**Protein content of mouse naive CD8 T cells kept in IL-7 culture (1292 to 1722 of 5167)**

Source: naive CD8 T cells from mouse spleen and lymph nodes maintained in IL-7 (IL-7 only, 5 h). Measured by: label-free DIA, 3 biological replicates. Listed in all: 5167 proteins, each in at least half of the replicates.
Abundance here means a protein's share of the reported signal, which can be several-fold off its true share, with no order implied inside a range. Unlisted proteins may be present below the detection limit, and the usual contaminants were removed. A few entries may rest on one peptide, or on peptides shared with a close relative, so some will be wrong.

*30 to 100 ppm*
Acad9, Complex I assembly factor ACAD9, mitochondrial
Acap1, Arf-GAP with coiled-coil, ANK repeat and PH domain-containing protein 1
Acss2, Acetyl-coenzyme A synthetase, cytoplasmic
Actn2, Alpha-actinin-2
Adprs, ADP-ribosylhydrolase ARH3
Adss2, Adenylosuccinate synthetase isozyme 2
Afg3l2, Mitochondrial inner membrane m-AAA protease component AFG3L2
Agk, Acylglycerol kinase, mitochondrial
Ahnak, AHNAK nucleoprotein (desmoyokin)
Aip, AH receptor-interacting protein
Ak3, GTP:AMP phosphotransferase AK3, mitochondrial
Anp32e, Acidic leucine-rich nuclear phosphoprotein 32 family member E
Ap2m1, AP-2 complex subunit mu
Apeh, Acylamino-acid-releasing enzyme
Araf, Serine/threonine-protein kinase A-Raf
Arf5, ADP-ribosylation factor 5
Arglu1, Arginine and glutamate-rich protein 1
Arhgap17, Rho GTPase-activating protein 17
Arhgap27, Rho GTPase-activating protein 27
Arhgef2, Rho guanine nucleotide exchange factor 2
Arid4b, AT-rich interactive domain-containing protein 4B
Arpc5l, Actin-related protein 2/3 complex subunit 5-like protein
Atad3a, ATPase family AAA domain-containing protein 3A
Atm, Serine-protein kinase ATM
Atox1, Copper transport protein ATOX1
Atp1b3, Sodium/potassium-transporting ATPase subunit beta-3
Atp6v1a, V-type proton ATPase catalytic subunit A
Babam1, BRISC and BRCA1-A complex member 1
Bcl11b, B-cell lymphoma/leukemia 11B
Blmh, Bleomycin hydrolase
Bpnt1, 3'(2'),5'-bisphosphate nucleotidase 1
Brd2, Bromodomain-containing protein 2
Bud31, Protein BUD31 homolog
Cbl, E3 ubiquitin-protein ligase CBL
Cbx5, Chromobox protein homolog 5
Cc2d1b, Coiled-coil and C2 domain-containing protein 1B
Ccdc88b, Coiled-coil domain-containing protein 88B
Ccr7, C-C chemokine receptor type 7
Cd247, T-cell surface glycoprotein CD3 zeta chain
Cd3e, T-cell surface glycoprotein CD3 epsilon chain
Cd74, H-2 class II histocompatibility antigen gamma chain
Cdk6, Cyclin-dependent kinase 6
Cep162, Centrosomal protein of 162 kDa
Chd3, Chromodomain helicase DNA-binding protein 3
Cherp, Calcium homeostasis endoplasmic reticulum protein
Chordc1, Cysteine and histidine-rich domain-containing protein 1
Clint1, Clathrin interactor 1
Cmtr1, Cap-specific mRNA (nucleoside-2'-O-)-methyltransferase 1
Cops3, COP9 signalosome complex subunit 3
Cops4, COP9 signalosome complex subunit 4
Cox5b, Cytochrome c oxidase subunit 5B, mitochondrial
Cpsf2, Cleavage and polyadenylation specificity factor subunit 2
Cpsf3, Cleavage and polyadenylation specificity factor subunit 3
Creb1, Cyclic AMP-responsive element-binding protein 1
Cst7, Cystatin-F
Cstf1, Cleavage stimulation factor subunit 1
Ctcf, Transcriptional repressor CTCF
Ctdp1, RNA polymerase II subunit A C-terminal domain phosphatase
D8Ertd738e, Leydig cell tumor 10 kDa protein homolog
Dbi, Acyl-CoA-binding protein
Dbt, Lipoamide acyltransferase component of branched-chain alpha-keto acid dehydrogenase complex, mitochondrial
Dcaf1, DDB1- and CUL4-associated factor 1
Ddost, Dolichyl-diphosphooligosaccharide--protein glycosyltransferase 48 kDa subunit
Ddt, D-dopachrome decarboxylase
Ddx27, Probable ATP-dependent RNA helicase DDX27
Ddx42, ATP-dependent RNA helicase DDX42
Dennd2d, DENN domain-containing protein 2D
Denr, Density-regulated protein
Dffa, DNA fragmentation factor subunit alpha
Dnm1l, Dynamin-1-like protein
Dpf2, Zinc finger protein ubi-d4
Dpysl4, Dihydropyrimidinase-related protein 4
Drg2, Developmentally-regulated GTP-binding protein 2
Ebna1bp2, Probable rRNA-processing protein EBP2
Ecm1, Extracellular matrix protein 1
Edc4, Enhancer of mRNA-decapping protein 4
Eif2b4, Translation initiation factor eIF2B subunit delta
Eif4g2, Eukaryotic translation initiation factor 4 gamma 2
Eif6, Eukaryotic translation initiation factor 6
Emb, Embigin
Emg1, Ribosomal RNA small subunit methyltransferase NEP1
Eml4, Echinoderm microtubule-associated protein-like 4
Epb41, Protein 4.1
Epb41l2, Band 4.1-like protein 2
Epsti1, Epithelial-stromal interaction protein 1
Erlin2, Erlin-2
Etf1, Eukaryotic peptide chain release factor subunit 1
Exoc8, Exocyst complex component 8
Exosc10, Exosome complex component 10
Exosc2, Exosome complex component RRP4
Exosc4, Exosome complex component RRP41
Exosc8, Exosome complex component RRP43
FAM120A, Constitutive coactivator of PPAR-gamma-like protein 1
Fam98b, Protein FAM98B
Fau, Ubiquitin-like FUBI-ribosomal protein eS30 fusion protein
Fcho1, F-BAR domain only protein 1
Fdxr, NADPH:adrenodoxin oxidoreductase, mitochondrial
Fis1, Mitochondrial fission 1 protein
Fli1, Friend leukemia integration 1 transcription factor
Foxk1, Forkhead box protein K1
Galk1, Galactokinase
Gbp2, Guanylate-binding protein 2
Gbp6, Guanylate-binding protein 6
Gimap8, GTPase IMAP family member 8
Glg1, Golgi apparatus protein 1
Glul, Glutamine synthetase
Gnas, Guanine nucleotide-binding protein G(s) subunit alpha isoforms short
Gnb1, Guanine nucleotide-binding protein G(I)/G(S)/G(T) subunit beta-1
Gpx4, Phospholipid hydroperoxide glutathione peroxidase GPX4
Grk6, G protein-coupled receptor kinase 6
Gusb, Beta-glucuronidase
Hat1, Histone acetyltransferase type B catalytic subunit
Hdac2, Histone deacetylase 2
Hdgfl3, Hepatoma-derived growth factor-related protein 3
Hdlbp, Vigilin
Hmgn5, High mobility group nucleosome-binding domain-containing protein 5
Hmox2, Heme oxygenase 2
Hnrnpdl, Heterogeneous nuclear ribonucleoprotein D-like
Hnrnpll, Heterogeneous nuclear ribonucleoprotein L-like
Hprt1, Hypoxanthine-guanine phosphoribosyltransferase
Hspa14, Heat shock 70 kDa protein 14
Htatsf1, 17S U2 SnRNP complex component HTATSF1
Iars2, Isoleucine--tRNA ligase, mitochondrial
Idh3b, Isocitrate dehydrogenase
Idh3g, Isocitrate dehydrogenase [NAD] subunit gamma 1, mitochondrial
Ikbkb, Inhibitor of nuclear factor kappa-B kinase subunit beta
Ilk, Scaffold protein ILK
Ints3, Integrator complex subunit 3
Iqgap2, Ras GTPase-activating-like protein IQGAP2
Itgb7, Integrin beta-7
Itpa, Inosine triphosphate pyrophosphatase
Itsn2, Intersectin-2
Kif1b, Kinesin-like protein KIF1B
Kin, DNA/RNA-binding protein KIN17
Lamp1, Lysosome-associated membrane glycoprotein 1
Lars1, Leucine--tRNA ligase, cytoplasmic
Ldah, Lipid droplet-associated hydrolase
Letm1, Mitochondrial proton/calcium exchanger protein
Lgals9, Galectin-9
Lman1, Protein ERGIC-53
Lman2, Vesicular integral-membrane protein VIP36
Lonp1, Lon protease homolog, mitochondrial
Lpxn, Leupaxin
Lrrc59, Leucine-rich repeat-containing protein 59
Lsm2, U6 snRNA-associated Sm-like protein LSm2
Lypla1, Acyl-protein thioesterase 1
M6pr, Cation-dependent mannose-6-phosphate receptor
Madd, MAP kinase-activating death domain protein
Manba, Beta-mannosidase
Map1s, Microtubule-associated protein 1S
Mark2, Serine/threonine-protein kinase MARK2
Mcmbp, Mini-chromosome maintenance complex-binding protein
Mcts1, Malignant T-cell-amplified sequence 1
Mdp1, Magnesium-dependent phosphatase 1
Mfap1a/Mfap1b, Microfibrillar-associated protein 1A
Mrpl12, Large ribosomal subunit protein bL12m
Mrto4, mRNA turnover protein 4 homolog
Msh2, DNA mismatch repair protein Msh2
Mtarc2, Mitochondrial amidoxime reducing component 2
Mtch2, Mitochondrial carrier homolog 2
Mug1, Murinoglobulin-1
Mvp, Major vault protein
Myg1, MYG1 exonuclease
Myh4, Myosin-4
Nae1, NEDD8-activating enzyme E1 regulatory subunit
Napa, Alpha-soluble NSF attachment protein
Nars1, Asparagine--tRNA ligase, cytoplasmic
Nck1, SH2/SH3 adapter protein Nck1
Ncoa5, Nuclear receptor coactivator 5
Ncor1, Nuclear receptor corepressor 1
Ndufa10, NADH dehydrogenase [ubiquinone] 1 alpha subcomplex subunit 10, mitochondrial
Ndufa12, NADH dehydrogenase [ubiquinone] 1 alpha subcomplex subunit 12
Ndufa2, NADH dehydrogenase [ubiquinone] 1 alpha subcomplex subunit 2
Ndufa9, NADH dehydrogenase [ubiquinone] 1 alpha subcomplex subunit 9, mitochondrial
Ndufs2, NADH dehydrogenase [ubiquinone] iron-sulfur protein 2, mitochondrial
Ndufs3, NADH dehydrogenase [ubiquinone] iron-sulfur protein 3, mitochondrial
Ndufv1, NADH dehydrogenase [ubiquinone] flavoprotein 1, mitochondrial
Nepro, Nucleolus and neural progenitor protein
Nfatc2, Nuclear factor of activated T-cells, cytoplasmic 2
Nfkb1, Nuclear factor NF-kappa-B p105 subunit
Ngly1, Peptide-N(4)-(N-acetyl-beta-glucosaminyl)asparagine amidase
Nifk, MKI67 FHA domain-interacting nucleolar phosphoprotein
Nle1, Notchless protein homolog 1
Nme1, Nucleoside diphosphate kinase A
Nmi, N-myc-interactor
Nmt1, Glycylpeptide N-tetradecanoyltransferase 1
Nup160, Nuclear pore complex protein Nup160
Nup35, Nucleoporin NUP35
Nup50, Nuclear pore complex protein Nup50
Nup54, Nuclear pore complex protein Nup54
Nxf1, Nuclear RNA export factor 1
Ogt, UDP-N-acetylglucosamine--peptide N-acetylglucosaminyltransferase 110 kDa subunit
Opa1, Dynamin-like GTPase OPA1, mitochondrial
Pcca, Propionyl-CoA carboxylase alpha chain, mitochondrial
Pcif1, mRNA (2'-O-methyladenosine-N(6)-)-methyltransferase
Pdap1, 28 kDa heat- and acid-stable phosphoprotein
Pdcd5, Programmed cell death protein 5
Pdhx, Pyruvate dehydrogenase protein X component, mitochondrial
Pdk1, [Pyruvate dehydrogenase (acetyl-transferring)] kinase isozyme 1, mitochondrial
Pdk3, [Pyruvate dehydrogenase (acetyl-transferring)] kinase isozyme 3, mitochondrial
Pdlim2, PDZ and LIM domain protein 2
Pfdn2, Prefoldin subunit 2
Pgam5, Serine/threonine-protein phosphatase PGAM5, mitochondrial
Pgp, Glycerol-3-phosphate phosphatase
Pik3cd, Phosphatidylinositol 4,5-bisphosphate 3-kinase catalytic subunit delta isoform
Pitrm1, Presequence protease, mitochondrial
Pkp1, Plakophilin-1
Pld3, 5'-3' exonuclease PLD3
Pmm2, Phosphomannomutase 2
Polr2c, DNA-directed RNA polymerase II subunit RPB3
Por, NADPH--cytochrome P450 reductase
Ppie, Peptidyl-prolyl cis-trans isomerase E
Ppif, Peptidyl-prolyl cis-trans isomerase F, mitochondrial
Ppp2r2a, Serine/threonine-protein phosphatase 2A 55 kDa regulatory subunit B alpha isoform
Ppp6r1, Serine/threonine-protein phosphatase 6 regulatory subunit 1
Pqbp1, Polyglutamine-binding protein 1
Prep, Prolyl endopeptidase
Prkd2, Serine/threonine-protein kinase D2
Prmt5, Protein arginine N-methyltransferase 5
Psmd5, 26S proteasome non-ATPase regulatory subunit 5
Psmd7, 26S proteasome non-ATPase regulatory subunit 7
Pstpip1, Proline-serine-threonine phosphatase-interacting protein 1
Ptpn11, Tyrosine-protein phosphatase non-receptor type 11
Pum3, Pumilio homolog 3
Pycard, Apoptosis-associated speck-like protein containing a CARD
Pycr2, Pyrroline-5-carboxylate reductase 2
Qars1, Glutamine--tRNA ligase
Rab1b, Ras-related protein Rab-1B
Rab2a, Ras-related protein Rab-2A
Rab35, Ras-related protein Rab-35
Rab5a, Ras-related protein Rab-5A
Rab8b, Ras-related protein Rab-8B
Rad21, Double-strand-break repair protein rad21 homolog
Rad23a, UV excision repair protein RAD23 homolog A
Rap1gds1, Rap1 GTPase-GDP dissociation stimulator 1
Rbbp6, E3 ubiquitin-protein ligase RBBP6
Rbm12, RNA-binding protein 12
Rbm15, RNA-binding protein 15
Rbm22, Pre-mRNA-splicing factor RBM22
Rbm26, RNA-binding protein 26
Rbm28, RNA-binding protein 28
Rbx1, E3 ubiquitin-protein ligase RBX1
Rel, Proto-oncogene c-Rel
Riox2, Ribosomal oxygenase 2
Rnh1, Ribonuclease inhibitor
Rnpep, Aminopeptidase B
Rpa2, Replication protein A 32 kDa subunit
Rrp1b, Ribosomal RNA processing protein 1 homolog B
Rsu1, Ras suppressor protein 1
RtcA, RNA 3'-terminal phosphate cyclase
Rtn4, Reticulon-4
S100a4, Protein S100-A4
Scfd1, Sec1 family domain-containing protein 1
Sec23a, Protein transport protein Sec23A
Sec24b, Sec24-related gene family, member B (S. cerevisiae)
Sec61g, Protein transport protein Sec61 subunit gamma
Selenof, Selenoprotein F
Senp7, Sentrin-specific protease 7
Septin11, Septin-11
Slc3a2, Amino acid transporter heavy chain SLC3A2
Slk, STE20-like serine/threonine-protein kinase
Smarcb1, SWI/SNF-related matrix-associated actin-dependent regulator of chromatin subfamily B member 1
Snrnp40, U5 small nuclear ribonucleoprotein 40 kDa protein
Snrpf, Small nuclear ribonucleoprotein F
Snx12, Sorting nexin-12
Snx3, Sorting nexin-3
Snx6, Sorting nexin-6
Srbd1, S1 RNA-binding domain-containing protein 1
Srprb, Signal recognition particle receptor subunit beta
Srsf10, Serine/arginine-rich splicing factor 10
Stim1, Stromal interaction molecule 1
Sting1, Stimulator of interferon genes protein
Stk38, Serine/threonine-protein kinase 38
Stmn1, Stathmin
Stoml2, Stomatin-like protein 2, mitochondrial
Strap, Serine-threonine kinase receptor-associated protein
Stt3b, Dolichyl-diphosphooligosaccharide--protein glycosyltransferase subunit STT3B
Tbc1d10c, Carabin
Tecpr1, Tectonin beta-propeller repeat-containing protein 1
Tmed2, Transmembrane emp24 domain-containing protein 2
Tmx1, Thioredoxin-related transmembrane protein 1
Tnpo2, Transportin-2
Tomm40, Mitochondrial import receptor subunit TOM40 homolog
Trnt1, CCA tRNA nucleotidyltransferase 1, mitochondrial
Trrap, Transformation/transcription domain-associated protein
Ttll12, Tubulin--tyrosine ligase-like protein 12
Tubb2a, Tubulin beta-2A chain
U2af1l4, Splicing factor U2AF 26 kDa subunit
Uba6, Ubiquitin-like modifier-activating enzyme 6
Uba7, Ubiquitin-like modifier-activating enzyme 7
Ubap2l, Ubiquitin-associated protein 2-like
Ube2k, Ubiquitin-conjugating enzyme E2 K
Ube2v2, Ubiquitin-conjugating enzyme E2 variant 2
Ubl5, Ubiquitin-like protein 5
Ubr4, E3 ubiquitin-protein ligase UBR4
Uchl5, Ubiquitin carboxyl-terminal hydrolase isozyme L5
Umps, Uridine 5'-monophosphate synthase
Uqcr10, Cytochrome b-c1 complex subunit 9
Uqcrq, Cytochrome b-c1 complex subunit 8
Usp24, Ubiquitin carboxyl-terminal hydrolase 24
Usp39, Ubiquitin carboxyl-terminal hydrolase 39
Utp18, U3 small nucleolar RNA-associated protein 18 homolog
Utp20, Small subunit processome component 20 homolog
Vps29, Vacuolar protein sorting-associated protein 29
Vps4b, Vacuolar protein sorting-associated protein 4B
Wbp2, WW domain-binding protein 2
Wdr18, WD repeat-containing protein 18
Wdr33, pre-mRNA 3' end processing protein WDR33
Wdr36, WD repeat domain 36
Wdr43, WD repeat-containing protein 43
Wdr46, WD repeat-containing protein 46
Wdr5, WD repeat-containing protein 5
Wnk1, Serine/threonine-protein kinase WNK1
Wtap, Pre-mRNA-splicing regulator WTAP
Xab2, Pre-mRNA-splicing factor SYF1
Xpo5, Exportin-5
Ythdf3, YTH domain-containing family protein 3
Zbp1, Z-DNA-binding protein 1
Zc3h14, Zinc finger CCCH domain-containing protein 14
Zc3h4, Zinc finger CCCH domain-containing protein 4
Zfyve19, Abscission/NoCut checkpoint regulator
Znf512, Zinc finger protein 512
Znf593, Zinc finger protein 593
Znf622, Cytoplasmic 60S subunit biogenesis factor ZNF622
Zranb2, Zinc finger Ran-binding domain-containing protein 2

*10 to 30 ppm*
Ada, Adenosine deaminase
Aldh3a2, Aldehyde dehydrogenase family 3 member A2
Arhgef18, Rho guanine nucleotide exchange factor 18
Armc10, Armadillo repeat-containing protein 10
Asrgl1, Isoaspartyl peptidase/L-asparaginase
Calm1/Calm2/Calm3, Calmodulin-1
Capns1, Calpain small subunit 1
Cbfb, Core-binding factor subunit beta
Cd2bp2, CD2 antigen cytoplasmic tail-binding protein 2
Cd8a, T-cell surface glycoprotein CD8 alpha chain
Cenpv, Centromere protein V
Clasp2, CLIP-associating protein 2
Cpne3, Copine-3
Csde1, Cold shock domain-containing protein E1
Csnk2a1, Casein kinase II subunit alpha
Ctps2, CTP synthase 2
Dhx16, DEAH (Asp-Glu-Ala-His) box polypeptide 16
Dync1li1, Cytoplasmic dynein 1 light intermediate chain 1
E2f7, Transcription factor E2F7
Eefsec, Selenocysteine-specific elongation factor
Eif2b2, Translation initiation factor eIF2B subunit beta
Eif3k, Eukaryotic translation initiation factor 3 subunit K
Elf1, ETS-related transcription factor Elf-1
Elp1, Elongator complex protein 1
Emd, Emerin
Exosc1, Exosome complex component CSL4
Exosc3, Exosome complex component RRP40
Exosc9, Exosome complex component RRP45
Fam3c, Protein FAM3C
Foxp1, Forkhead box protein P1
Gak, Cyclin-G-associated kinase
Gfus, GDP-L-fucose synthase
Gmppa, Mannose-1-phosphate guanylyltransferase regulatory subunit alpha
H2bc21, Histone H2B type 2-E
Hectd3, E3 ubiquitin-protein ligase HECTD3
Hirip3, HIRA-interacting protein 3
Hmgcl, Hydroxymethylglutaryl-CoA lyase, mitochondrial
Ikzf3, Zinc finger protein Aiolos
Inpp5b, Type II inositol 1,4,5-trisphosphate 5-phosphatase
Isoc1, Isochorismatase domain-containing protein 1
Iws1, Protein IWS1 homolog
Kpna1, Importin subunit alpha-5
Kpna4, Importin subunit alpha-3
Mad1l1, Mitotic spindle assembly checkpoint protein MAD1
Map7d1, MAP7 domain-containing protein 1
Mob4, MOB-like protein phocein
Mta1, Metastasis-associated protein MTA1
Naxe, NAD(P)H-hydrate epimerase
Ncf1, Neutrophil cytosol factor 1
Ndufb3, NADH dehydrogenase [ubiquinone] 1 beta subcomplex subunit 3
Nfyb, Nuclear transcription factor Y subunit beta
Nkx3-2, Homeobox protein Nkx-3.2
Nme3, Nucleoside diphosphate kinase 3
Noc2l, Nucleolar complex protein 2 homolog
Nubp2, Cytosolic Fe-S cluster assembly factor NUBP2
Nudt16l1, Tudor-interacting repair regulator protein
Nup88, Nuclear pore complex protein Nup88
Ociad1, OCIA domain-containing protein 1
Ogfr, Opioid growth factor receptor
Papola, Poly(A) polymerase alpha
Paxbp1, PAX3- and PAX7-binding protein 1
Pfdn5, Prefoldin subunit 5
Phf6, PHD finger protein 6
Pitpnm1, Membrane-associated phosphatidylinositol transfer protein 1
Pkn1, Serine/threonine-protein kinase N1
Plcg1, 1-phosphatidylinositol 4,5-bisphosphate phosphodiesterase gamma-1
Plpbp, Pyridoxal phosphate homeostasis protein
Ppih, Peptidyl-prolyl cis-trans isomerase H
Ppil2, RING-type E3 ubiquitin-protein ligase PPIL2
Ppp2ca, Serine/threonine-protein phosphatase 2A catalytic subunit alpha isoform
Ptpn1, Tyrosine-protein phosphatase non-receptor type 1
Ptpn18, Tyrosine-protein phosphatase non-receptor type 18
Pum2, Pumilio homolog 2
Pus1, Pseudouridylate synthase 1 homolog
Q6PIU9, Uncharacterized protein FLJ45252 homolog
Rab27a, Ras-related protein Rab-27A
Rae1, mRNA export factor
Rbbp5, Retinoblastoma-binding protein 5
Rbm17, Splicing factor 45
Rbm27, RNA-binding protein 27
Rftn1, Raftlin
Rprd2, Regulation of nuclear pre-mRNA domain-containing protein 2
Rrs1, Ribosome biogenesis regulatory protein homolog
Rtn3, Reticulon-3
Sec61b, Protein transport protein Sec61 subunit beta
Sell, L-selectin
Sgpl1, Sphingosine-1-phosphate lyase 1
Smap, Small acidic protein
Sms, Spermine synthase
Snx1, Sorting nexin-1
Srp14, Signal recognition particle 14 kDa protein
Supt4h1a/Supt4h1b, Transcription elongation factor SPT4-A
Supt6h, Transcription elongation factor SPT6
Taf10, Transcription initiation factor TFIID subunit 10
Tia1, Cytotoxic granule associated RNA binding protein TIA1
Timm13, Mitochondrial import inner membrane translocase subunit Tim13
Tomm70, Mitochondrial import receptor subunit TOM70
Tsnax, Translin-associated protein X
Tut1, Speckle targeted PIP5K1A-regulated poly(A) polymerase
Ubxn1, UBX domain-containing protein 1
Uchl3, Ubiquitin carboxyl-terminal hydrolase isozyme L3
Utp14a, U3 small nucleolar RNA-associated protein 14 homolog A
Utp3, Something about silencing protein 10
Vac14, Protein VAC14 homolog
Vwa5a, von Willebrand factor A domain-containing protein 5A
Zgpat, Zinc finger CCCH-type with G patch domain-containing protein